Title: Whole-cell proteome of human HCT116 colorectal cancer cells carrying dTAG-tagged Symplekin, without degrader (1 to 275 of 3853)

HCT116 is a human colorectal carcinoma cell line. In these cells the endogenous Symplekin, a scaffold protein of the mRNA 3'-end cleavage and polyadenylation machinery, carries a dTAG degron that allows rapid degradation upon addition of a dTAG ligand. This sample is the untreated condition, measured by label-free whole-proteome analysis.

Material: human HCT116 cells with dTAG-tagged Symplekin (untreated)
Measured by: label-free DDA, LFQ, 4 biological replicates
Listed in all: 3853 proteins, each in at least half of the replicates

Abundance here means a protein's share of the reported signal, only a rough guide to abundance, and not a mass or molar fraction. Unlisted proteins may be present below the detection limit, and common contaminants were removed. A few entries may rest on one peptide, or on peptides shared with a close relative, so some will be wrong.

1. Actin, cytoplasmic 2 (ACTG1)  2.2%
2. Heat shock protein HSP 90-beta (HSP90AB1)  1.4%
3. Elongation factor 1-alpha 1 (EEF1A1/EEF1A1P5)  1.2%
4. Peroxiredoxin-1 (PRDX1)  0.96%
5. Heat shock protein HSP 90-alpha (HSP90AA1)  0.94%
6. Protein S100-A6 (S100A6)  0.91%
7. Tubulin alpha-1C chain (TUBA1C)  0.81%
8. Glyceraldehyde-3-phosphate dehydrogenase (GAPDH)  0.75%
9. Nucleophosmin (NPM1)  0.72%
10. Ubiquitin-ribosomal protein eS31 fusion protein (RPS27A/UBC)  0.66%
11. Alpha-enolase (ENO1)  0.65%
12. Heat shock cognate 71 kDa protein (HSPA8)  0.64%
13. Peptidyl-prolyl cis-trans isomerase A (PPIA)  0.61%
14. Tubulin beta-4B chain (TUBB4B)  0.6%
15. Pyruvate kinase PKM (PKM)  0.59%
16. 14-3-3 protein epsilon (YWHAE)  0.58%
17. 60 kDa heat shock protein, mitochondrial (HSPD1)  0.57%
18. Tubulin beta-2A chain (TUBB2A/TUBB2B)  0.54%
19. Profilin-1 (PFN1)  0.53%
20. 14-3-3 protein zeta/delta (YWHAZ)  0.47%
21. Histone H1.2 (H1-2/H1-3)  0.47%
22. Annexin A2 (ANXA2/ANXA2P2)  0.44%
23. L-lactate dehydrogenase A chain (LDHA)  0.42%
24. Thymosin beta-10 (TMSB10)  0.42%
25. Elongation factor 2 (EEF2)  0.39%
26. Tubulin beta chain (TUBB)  0.39%
27. Ezrin (EZR)  0.38%
28. Prothymosin alpha (PTMA)  0.37%
29. 14-3-3 protein sigma (SFN)  0.37%
30. Nucleoside diphosphate kinase A (NME1)  0.36%
31. Large ribosomal subunit protein P2 (RPLP2)  0.36%
32. Fructose-bisphosphate aldolase A (ALDOA)  0.35%
33. Nucleoside diphosphate kinase B (NME2)  0.34%
34. Band 4.1-like protein 2 (EPB41L2)  0.34%
35. Thioredoxin (TXN)  0.33%
36. Heat shock protein beta-1 (HSPB1)  0.32%
37. Small ribosomal subunit protein uS15 (RPS13)  0.31%
38. Calmodulin-3 (CALM3/CALM2/CALM1)  0.28%
39. Triosephosphate isomerase (TPI1)  0.28%
40. Large ribosomal subunit protein eL19 (RPL19)  0.27%
41. Heat shock 70 kDa protein 1B (HSPA1B/HSPA1A)  0.27%
42. 10 kDa heat shock protein, mitochondrial (HSPE1)  0.26%
43. L-lactate dehydrogenase B chain (LDHB)  0.26%
44. Nucleolin (NCL)  0.26%
45. Peroxiredoxin-2 (PRDX2)  0.26%
46. Cofilin-1 (CFL1)  0.25%
47. Protein disulfide-isomerase (P4HB)  0.25%
48. Elongation factor 1-delta (EEF1D)  0.24%
49. Small ribosomal subunit protein eS28 (RPS28)  0.24%
50. Elongation factor 1-gamma (EEF1G)  0.24%
51. Large ribosomal subunit protein uL10 (RPLP0/RPLP0P6)  0.24%
52. Large ribosomal subunit protein uL13m (MRPL13)  0.24%
53. Large ribosomal subunit protein P1 (RPLP1)  0.23%
54. Superoxide dismutase [Cu-Zn] (SOD1)  0.23%
55. Eukaryotic translation initiation factor 5A-1 (EIF5A/EIF5AL1/EIF5A2)  0.23%
56. Hsp90 co-chaperone Cdc37 (CDC37)  0.22%
57. Large ribosomal subunit protein eL6 (RPL6)  0.22%
58. Endoplasmic reticulum chaperone BiP (HSPA5)  0.22%
59. Annexin A1 (ANXA1)  0.21%
60. ATP synthase F(1) complex subunit beta, mitochondrial (ATP5F1B)  0.21%
61. Eukaryotic initiation factor 4A-I (EIF4A1)  0.21%
62. Large ribosomal subunit protein uL30 (RPL7)  0.21%
63. Translationally-controlled tumor protein (TPT1)  0.21%
64. Malate dehydrogenase, mitochondrial (MDH2)  0.21%
65. Small ribosomal subunit protein eS8 (RPS8)  0.21%
66. Large ribosomal subunit protein eL15 (RPL15)  0.21%
67. Putative heat shock protein HSP 90-beta 2 (HSP90AB2P)  0.21%
68. GTP-binding nuclear protein Ran (RAN)  0.21%
69. Small ribosomal subunit protein uS10 (RPS20)  0.2%
70. Elongation factor 1-beta (EEF1B2)  0.2%
71. High mobility group protein B1 (HMGB1/HMGB1P1)  0.2%
72. Keratin, type I cytoskeletal 18 (KRT18)  0.2%
73. Large ribosomal subunit protein eL8 (RPL7A)  0.19%
74. ATP synthase F(1) complex subunit alpha, mitochondrial (ATP5F1A)  0.19%
75. ADP/ATP translocase 3 (SLC25A6)  0.19%
76. Small ribosomal subunit protein eS1 (RPS3A)  0.19%
77. Large ribosomal subunit protein uL15 (RPL27A)  0.19%
78. Small ribosomal subunit protein uS12 (RPS23)  0.19%
79. Large ribosomal subunit protein uL5 (RPL11)  0.19%
80. Chloride intracellular channel protein 1 (CLIC1)  0.18%
81. Prelamin-A/C (LMNA)  0.18%
82. Small ribosomal subunit protein eS19 (RPS19)  0.18%
83. Complement component 1 Q subcomponent-binding protein, mitochondrial (C1QBP)  0.18%
84. T-complex protein 1 subunit beta (CCT2)  0.18%
85. Large ribosomal subunit protein uL2 (RPL8)  0.18%
86. Large ribosomal subunit protein eL31 (RPL31)  0.18%
87. Heterogeneous nuclear ribonucleoprotein A1 (HNRNPA1/HNRNPA1L2)  0.18%
88. Small ribosomal subunit protein eS4, X isoform (RPS4X)  0.18%
89. Glutathione S-transferase P (GSTP1)  0.18%
90. Stress-70 protein, mitochondrial (HSPA9)  0.18%
91. Moesin (MSN)  0.18%
92. Galectin-1 (LGALS1)  0.18%
93. Heterogeneous nuclear ribonucleoprotein K (HNRNPK)  0.18%
94. Large ribosomal subunit protein uL22 (RPL17)  0.18%
95. Small ribosomal subunit protein uS2 (RPSA/RPSA2)  0.18%
96. Large ribosomal subunit protein uL4 (RPL4)  0.17%
97. Small ribosomal subunit protein eS26 (RPS26/RPS26P11)  0.17%
98. Phosphoglycerate mutase 1 (PGAM1)  0.17%
99. Calreticulin (CALR)  0.17%
100. Stathmin (STMN1)  0.17%
101. Stress-induced-phosphoprotein 1 (STIP1)  0.17%
102. Endoplasmin (HSP90B1)  0.17%
103. Small ribosomal subunit protein uS17 (RPS11)  0.17%
104. 14-3-3 protein beta/alpha (YWHAB)  0.17%
105. Urotensin-2 (UTS2)  0.17%
106. Large ribosomal subunit protein eL18 (RPL18)  0.17%
107. Tropomyosin alpha-3 chain (TPM3)  0.17%
108. Small ribosomal subunit protein uS9 (RPS16)  0.16%
109. Small ribosomal subunit protein eS7 (RPS7)  0.16%
110. Calnexin (CANX)  0.16%
111. Protein SET (SET)  0.16%
112. Protein S100-A10 (S100A10)  0.16%
113. Phosphoglycerate kinase 1 (PGK1)  0.16%
114. 14-3-3 protein theta (YWHAQ)  0.16%
115. Small ribosomal subunit protein uS7 (RPS5)  0.16%
116. Large ribosomal subunit protein eL13 (RPL13)  0.16%
117. Small ribosomal subunit protein uS5 (RPS2)  0.15%
118. Myosin-9 (MYH9)  0.15%
119. Large ribosomal subunit protein uL11 (RPL12)  0.15%
120. Large ribosomal subunit protein uL14 (RPL23)  0.15%
121. Small ribosomal subunit protein uS11 (RPS14)  0.15%
122. Large ribosomal subunit protein uL29 (RPL35)  0.15%
123. Small ribosomal subunit protein eS25 (RPS25)  0.15%
124. Small ribosomal subunit protein uS3 (RPS3)  0.15%
125. Large ribosomal subunit protein uL23 (RPL23A)  0.15%
126. Small ribosomal subunit protein uS4 (RPS9)  0.15%
127. Prohibitin-2 (PHB2)  0.14%
128. Y-box-binding protein 1 (YBX1)  0.14%
129. Large ribosomal subunit protein eL21 (RPL21)  0.14%
130. T-complex protein 1 subunit theta (CCT8)  0.14%
131. Rootletin (CROCC)  0.14%
132. T-complex protein 1 subunit zeta (CCT6A)  0.14%
133. T-complex protein 1 subunit delta (CCT4)  0.14%
134. Small ribosomal subunit protein RACK1 (RACK1)  0.14%
135. Transketolase (TKT)  0.14%
136. Neuroblast differentiation-associated protein AHNAK (AHNAK)  0.14%
137. Small ribosomal subunit protein uS13 (RPS18)  0.14%
138. Fatty acid synthase (FASN)  0.14%
139. Prohibitin 1 (PHB1)  0.14%
140. Small ribosomal subunit protein eS10 (RPS10/RPS10P5)  0.14%
141. Small ubiquitin-related modifier 2 (SUMO2/SUMO4)  0.13%
142. Poly(rC)-binding protein 2 (PCBP2)  0.13%
143. Large ribosomal subunit protein eL22 (RPL22)  0.13%
144. T-complex protein 1 subunit alpha (TCP1)  0.13%
145. Large ribosomal subunit protein uL18 (RPL5)  0.13%
146. Adenosylhomocysteinase (AHCY)  0.13%
147. Thioredoxin-dependent peroxide reductase, mitochondrial (PRDX3)  0.13%
148. T-complex protein 1 subunit gamma (CCT3)  0.13%
149. Large ribosomal subunit protein uL3 (RPL3)  0.13%
150. Inosine-5'-monophosphate dehydrogenase 2 (IMPDH2)  0.13%
151. Peptidyl-prolyl cis-trans isomerase B (PPIB)  0.13%
152. Heterogeneous nuclear ribonucleoprotein H (HNRNPH1)  0.13%
153. Large ribosomal subunit protein eL28 (RPL28)  0.13%
154. Enhancer of rudimentary homolog (ERH)  0.13%
155. Small ribosomal subunit protein eS27 (RPS27)  0.13%
156. Serpin H1 (SERPINH1)  0.13%
157. Rho GDP-dissociation inhibitor 1 (ARHGDIA)  0.13%
158. Eukaryotic translation initiation factor 3 subunit G (EIF3G)  0.13%
159. Large ribosomal subunit protein uL24 (RPL26/RPL26L1)  0.13%
160. Large ribosomal subunit protein eL27 (RPL27)  0.12%
161. T-complex protein 1 subunit eta (CCT7)  0.12%
162. Stathmin-2 (STMN2/STMN4)  0.12%
163. Fatty acid-binding protein 5 (FABP5)  0.12%
164. Small ribosomal subunit protein eS6 (RPS6)  0.12%
165. X-ray repair cross-complementing protein 6 (XRCC6)  0.12%
166. Ribosomal protein eL42-like (RPL36AL)  0.12%
167. Alpha-actinin-4 (ACTN4)  0.12%
168. Myosin light polypeptide 6 (MYL6)  0.12%
169. Large ribosomal subunit protein eL33 (RPL35A)  0.12%
170. Hsc70-interacting protein (ST13/ST13P5)  0.12%
171. Probable ATP-dependent RNA helicase DDX5 (DDX5)  0.12%
172. Bifunctional phosphoribosylaminoimidazole carboxylase/phosphoribosylaminoimidazole succinocarboxamide synthetase (PAICS)  0.12%
173. Heterogeneous nuclear ribonucleoprotein U (HNRNPU)  0.12%
174. Elongation factor 1-alpha 2 (EEF1A2)  0.12%
175. Tubulin alpha-1B chain (TUBA1B)  0.11%
176. Plectin (PLEC)  0.11%
177. Ras-related protein Rab-6A (RAB6A)  0.11%
178. Polyadenylate-binding protein 1 (PABPC1)  0.11%
179. Large ribosomal subunit protein uL1 (RPL10A)  0.11%
180. Clathrin heavy chain 1 (CLTC)  0.11%
181. Adenylyl cyclase-associated protein 1 (CAP1)  0.11%
182. Importin subunit alpha-1 (KPNA2)  0.11%
183. Prostaglandin E synthase 3 (PTGES3)  0.11%
184. Proliferating cell nuclear antigen (PCNA)  0.11%
185. Heterogeneous nuclear ribonucleoproteins A2/B1 (HNRNPA2B1)  0.11%
186. Barrier-to-autointegration factor (BANF1)  0.11%
187. Ras-related protein Rab-1B (RAB1B)  0.11%
188. Large ribosomal subunit protein eL34 (RPL34)  0.11%
189. Large ribosomal subunit protein uL6 (RPL9)  0.11%
190. SERPINE1 mRNA-binding protein 1 (SERBP1)  0.11%
191. Splicing factor, proline- and glutamine-rich (SFPQ)  0.11%
192. Nuclear migration protein nudC (NUDC)  0.11%
193. Macrophage migration inhibitory factor (MIF)  0.11%
194. Serine/arginine-rich splicing factor 2 (SRSF2)  0.1%
195. Large ribosomal subunit protein eL29 (RPL29)  0.1%
196. Glucose-6-phosphate isomerase (GPI)  0.1%
197. Large ribosomal subunit protein eL20 (RPL18A)  0.1%
198. Filamin-B (FLNB)  0.1%
199. Proteasome subunit alpha type-5 (PSMA5)  0.1%
200. Protein disulfide-isomerase A3 (PDIA3)  0.1%
201. Ribosomal protein eS27-like (RPS27L)  0.1%
202. Small ribosomal subunit protein eS21 (RPS21)  0.1%
203. Tumor protein D54 (TPD52L2)  0.1%
204. Leucine-rich PPR motif-containing protein, mitochondrial (LRPPRC)  0.1%
205. Large ribosomal subunit protein eL30 (RPL30)  0.1%
206. Polypyrimidine tract-binding protein 1 (PTBP1)  0.1%
207. Heterogeneous nuclear ribonucleoprotein M (HNRNPM)  0.099%
208. T-complex protein 1 subunit epsilon (CCT5)  0.098%
209. Leucine-rich repeat-containing protein 59 (LRRC59)  0.098%
210. Small ribosomal subunit protein uS8 (RPS15A)  0.098%
211. Cytochrome c oxidase subunit 4 isoform 1, mitochondrial (COX4I1)  0.097%
212. Protein disulfide-isomerase A4 (PDIA4)  0.097%
213. Elongation factor Tu, mitochondrial (TUFM)  0.097%
214. Proliferation-associated protein 2G4 (PA2G4)  0.097%
215. Nascent polypeptide-associated complex subunit alpha (NACA)  0.096%
216. Creatine kinase B-type (CKB)  0.096%
217. Cystatin-B (CSTB)  0.095%
218. Poly(rC)-binding protein 1 (PCBP1)  0.095%
219. Peptidyl-prolyl cis-trans isomerase FKBP4 (FKBP4)  0.095%
220. X-ray repair cross-complementing protein 5 (XRCC5)  0.094%
221. Non-selective voltage-gated ion channel VDAC1 (VDAC1)  0.094%
222. High mobility group protein B2 (HMGB2)  0.093%
223. 14-3-3 protein gamma (YWHAG)  0.093%
224. Glutamine amidotransferase-like class 1 domain-containing protein 1 (GATD1)  0.092%
225. High mobility group protein HMG-I/HMG-Y (HMGA1)  0.092%
226. Parkinson disease protein 7 (PARK7)  0.091%
227. Calcyclin-binding protein (CACYBP)  0.091%
228. Heterogeneous nuclear ribonucleoprotein D0 (HNRNPD)  0.091%
229. Caveolin-1 (CAV1)  0.09%
230. Ras GTPase-activating protein-binding protein 1 (G3BP1)  0.089%
231. Transcription intermediary factor 1-beta (TRIM28)  0.089%
232. Fascin (FSCN1)  0.089%
233. Transitional endoplasmic reticulum ATPase (VCP)  0.088%
234. Small ribosomal subunit protein uS14 (RPS29)  0.088%
235. Peroxiredoxin-6 (PRDX6)  0.088%
236. Transaldolase (TALDO1)  0.087%
237. Non-selective voltage-gated ion channel VDAC2 (VDAC2)  0.085%
238. Reticulon-4 (RTN4)  0.084%
239. Heterogeneous nuclear ribonucleoprotein Q (SYNCRIP)  0.083%
240. Filamin-A (FLNA)  0.082%
241. Activator of 90 kDa heat shock protein ATPase homolog 1 (AHSA1)  0.082%
242. Tubulin beta-6 chain (TUBB6)  0.082%
243. Ran-specific GTPase-activating protein (RANBP1)  0.081%
244. Ubiquitin-like FUBI-ribosomal protein eS30 fusion protein (FAU)  0.081%
245. Phosphatidylethanolamine-binding protein 1 (PEBP1)  0.08%
246. Large ribosomal subunit protein eL14 (RPL14)  0.079%
247. Ubiquitin-like modifier-activating enzyme 1 (UBA1)  0.079%
248. A-kinase anchor protein 12 (AKAP12)  0.079%
249. Eukaryotic translation initiation factor 3 subunit D (EIF3D)  0.079%
250. Nucleosome assembly protein 1-like 1 (NAP1L1)  0.079%
251. RuvB-like 1 (RUVBL1)  0.079%
252. Ubiquitin-conjugating enzyme E2 L3 (UBE2L3/UBE2L5)  0.078%
253. THO complex subunit 4 (ALYREF)  0.078%
254. Ras-related protein Rab-11B (RAB11B)  0.078%
255. Ribosomal protein L10 (RPL10)  0.077%
256. Non-POU domain-containing octamer-binding protein (NONO)  0.077%
257. Basigin (BSG)  0.076%
258. Annexin A5 (ANXA5)  0.076%
259. Small ribosomal subunit protein eS12 (RPS12)  0.076%
260. Solute carrier family 25 member 3 (SLC25A3)  0.076%
261. Acidic leucine-rich nuclear phosphoprotein 32 family member A (ANP32A)  0.075%
262. Ribosomal protein eL22-like (RPL22L1)  0.075%
263. Large ribosomal subunit protein eL24 (RPL24)  0.075%
264. ADP-ribosylation factor 4 (ARF4)  0.075%
265. ATP synthase F(1) complex subunit delta, mitochondrial (ATP5F1D)  0.075%
266. Thioredoxin domain-containing protein 5 (TXNDC5)  0.075%
267. Small ribosomal subunit protein eS17 (RPS17)  0.075%
268. Neutral alpha-glucosidase AB (GANAB)  0.074%
269. Ubiquitin-conjugating enzyme E2 variant 1 (UBE2V1)  0.073%
270. Tubulin-specific chaperone A (TBCA)  0.073%
271. Aspartate--tRNA ligase, cytoplasmic (DARS1)  0.073%
272. Oxygen-dependent coproporphyrinogen-III oxidase, mitochondrial (CPOX)  0.072%
273. Annexin A3 (ANXA3)  0.072%
274. Obg-like ATPase 1 (OLA1)  0.071%
275. Dynein light chain 1, cytoplasmic (DYNLL1)  0.071%

The most abundant proteins are the usual cytoskeletal, glycolytic, chaperone and translation proteins of a proliferating cell line, including actin, tubulins, HSP90, elongation factor 1-alpha, GAPDH, enolase and pyruvate kinase. The epithelial proteins S100A6, 14-3-3 sigma and ezrin also rank highly, fitting a carcinoma origin.